**ZEAMMB73_Zm00001d013777 Myb-like domain-containing protein in Zea mays**

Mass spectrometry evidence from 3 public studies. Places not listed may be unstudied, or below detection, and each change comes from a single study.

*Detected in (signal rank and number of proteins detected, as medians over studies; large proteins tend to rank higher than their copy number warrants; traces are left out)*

  root (Zea mays with Herbaspirillum seropedicae) [rank 540 of 1000 (1 study)]
  callus [rank 740 of 1100 (1 study)]
  embryo [rank 940 of 1700 (1 study)]
  leaf [rank 1100 of 1700 (1 study)]